TFAM-FLAG pull-down from mouse colon mitochondria at 150 mM NaCl compared with wild-type controls

TFAM is the main protein that packages mitochondrial DNA into nucleoids. Mice carrying a FLAG-tagged Tfam on a bacterial artificial chromosome were used to pull down TFAM and its partners. Crude mitochondria from colon were lysed in mild detergent (DDM) in the high-salt buffer (150 mM NaCl) and captured on anti-FLAG beads. The same procedure on untagged wild-type mice gives the background of proteins that stick to the beads.

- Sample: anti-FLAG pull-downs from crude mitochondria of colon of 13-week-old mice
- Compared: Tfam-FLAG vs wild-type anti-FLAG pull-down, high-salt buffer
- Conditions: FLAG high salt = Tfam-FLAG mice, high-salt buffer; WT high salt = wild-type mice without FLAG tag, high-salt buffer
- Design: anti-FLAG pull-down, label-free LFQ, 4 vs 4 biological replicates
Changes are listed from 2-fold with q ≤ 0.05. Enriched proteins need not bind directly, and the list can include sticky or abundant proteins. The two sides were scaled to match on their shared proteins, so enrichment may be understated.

Of 705 proteins tested, 30 were enriched.

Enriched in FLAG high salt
- Tfam Transcription factor A, mitochondrial  61x, 4/4 agree
- Rpl18 Large ribosomal subunit protein eL18  3x, 4/4 agree

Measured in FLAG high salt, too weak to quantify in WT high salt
- Rpl35 Large ribosomal subunit protein uL29  4/4 replicates
- Rpl35a Large ribosomal subunit protein eL33  4/4 replicates
- Rps23 Small ribosomal subunit protein uS12  4/4 replicates
- Ssbp1 Single-stranded DNA-binding protein, mitochondrial  4/4 replicates
- Chmp4b Charged multivesicular body protein 4b  4/4 replicates
- Poldip2 Polymerase delta-interacting protein 2  4/4 replicates
- Glyr1 Cytokine-like nuclear factor N-PAC  4/4 replicates
- Mrpl44 Large ribosomal subunit protein mL44  4/4 replicates
- Rpl36 Large ribosomal subunit protein eL36  4/4 replicates
- Rap1a/Rap1b Ras-related protein Rap-1A  4/4 replicates
- Akr7a2 Aflatoxin B1 aldehyde reductase member 2  4/4 replicates
- Sgpl1 Sphingosine-1-phosphate lyase 1  4/4 replicates
- Mrpl17 Large ribosomal subunit protein bL17m  4/4 replicates
- Apoo MICOS complex subunit Mic26  4/4 replicates
- Macroh2a1/Macroh2a2 Core histone macro-H2A.1  4/4 replicates
- Rhot1 Mitochondrial Rho GTPase 1  4/4 replicates
- Eif2s3x/Eif2s3y Eukaryotic translation initiation factor 2 subunit 3, X-linked  4/4 replicates
- Akr1b1 Aldo-keto reductase family 1 member B1  4/4 replicates
- Pptc7 Protein phosphatase PTC7 homolog  4/4 replicates
- Rpusd4 Pseudouridylate synthase RPUSD4, mitochondrial  4/4 replicates
- Acot7 Cytosolic acyl coenzyme A thioester hydrolase  4/4 replicates
- Pgam2 Phosphoglycerate mutase 2  4/4 replicates
- Tm9sf4 Transmembrane 9 superfamily member 4  4/4 replicates
- Acp6 Lysophosphatidic acid phosphatase type 6  4/4 replicates
- Mrpl54 Large ribosomal subunit protein mL54  4/4 replicates
- Rab5c Ras-related protein Rab-5C  4/4 replicates
- Acsl1 Long-chain-fatty-acid--CoA ligase 1  4/4 replicates
- Chgb Secretogranin-1  4/4 replicates

Besides TFAM itself, the mitochondrial single-stranded DNA-binding protein SSBP1, POLDIP2 and the mitoribosomal protein mL44 co-purify, all of which fit a nucleoid or mtDNA-expression context. Cytosolic ribosomal proteins and histones are also enriched; they may come from cytosolic and nuclear material in a crude mitochondrial preparation, bridged by nucleic acids, rather than from direct contact with TFAM.